Title: Outer membrane lipoprotein Blc (blc), Escherichia coli [P0A901]

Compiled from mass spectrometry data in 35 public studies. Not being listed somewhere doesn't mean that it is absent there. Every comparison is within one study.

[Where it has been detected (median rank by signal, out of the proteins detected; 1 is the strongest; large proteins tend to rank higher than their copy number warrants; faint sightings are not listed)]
* biofilm [#500 of 2100 (2 studies, 470 to 520)]
* cultured cells (Escherichia coli with Escherichia phage hildybeyeler) [#750 of 2400 (1 study)]
* adhered cells [#610 of 1000 (1 study)]
* cultured cells [#880 of 2100 (25 studies, middle half 780 to 1100)]

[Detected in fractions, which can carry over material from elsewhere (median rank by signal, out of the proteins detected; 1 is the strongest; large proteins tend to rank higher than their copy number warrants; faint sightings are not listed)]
* cultured cells, 50S ribosomal particles [#82 of 860 (1 study)]
* cultured cells, Tris/Triton X-100-soluble fraction [#120 of 820 (1 study)]
* cultured cells, membrane vesicles, gradient fraction 10 [#160 of 1100 (1 study)]
* cultured cells, membrane vesicles [#200 of 1500 (1 study)]
* cultured cells, membrane vesicles, gradient fraction 8 [#250 of 2000 (1 study)]
* cultured cells, membrane vesicles, gradient fraction 11 [#270 of 1900 (1 study)]
* cultured cells, membranes [#250 of 1600 (2 studies, 160 to 340)]
* cultured cells, membrane vesicles, gradient fraction 7 [#310 of 2000 (1 study)]
* cultured cells, membrane vesicles, gradient fraction 4 [#340 of 2000 (1 study)]
* cultured cells, membrane vesicles, gradient fraction 5 [#370 of 2000 (1 study)]
* cultured cells, membrane vesicles, gradient fraction 6 [#380 of 2000 (1 study)]
* cultured cells, membrane vesicles, gradient fraction 3 [#470 of 1600 (1 study)]

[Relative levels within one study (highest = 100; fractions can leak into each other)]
* fractions of cultured cells: membrane vesicles 100, membrane vesicles, gradient fraction 8 96, membrane vesicles, gradient fraction 10 95, membrane vesicles, gradient fraction 11 83, down to membrane vesicles, gradient fraction 2 38
* fractions of cultured cells: Tris/Triton X-100-soluble fraction 100, Tris/SDS-soluble fraction 31

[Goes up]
* uropathogenic Escherichia coli CFT073 cells grown in MOPS glucose minimal medium; fur deletion vs wild type, anaerobic growth: 1.6-fold (n=3)

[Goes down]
* Escherichia coli W3110 Δrha cells carrying a rhamnose-inducible expression vector, grown in LB; periplasmic hGH production (DsbA signal peptide) vs empty vector: 1.6-fold (n=3)
* Escherichia coli K-12 cells growing in LB; 90 min outgrowth vs stationary phase (0 min): 2.5-fold (n=2)
* Escherichia coli K-12 MG1655 cells grown in Gutnick minimal medium and nitrogen-starved for 24 h; hfq deletion vs wild type: 1.5-fold (n=3)
* Escherichia coli K-12 MG1655 cultures; lon E240K suppressor vs rnpA49 parent, both at 40 C: 1.3-fold (n=2)
* Escherichia coli cells grown in M9 minimal medium; glucose plus casamino acids vs glucose only, strain LY177: 1.7-fold (n=3)

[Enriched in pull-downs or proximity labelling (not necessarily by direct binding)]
* soluble lysate of Escherichia coli on Ni-NTA columns; Resc4 pull-down vs column without bait: quantified only in Resc4 bait (n=2)

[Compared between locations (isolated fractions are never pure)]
* Escherichia coli K-12 MG1655 cells grown in LB to early stationary phase; Tris/Triton X-100-soluble fraction vs Tris-soluble fraction: quantified only in Triton-soluble (n=3)
* Escherichia coli K-12 MG1655 cells grown in LB to early stationary phase; Tris/SDS-soluble fraction vs Tris-soluble fraction: quantified only in SDS-soluble (n=3)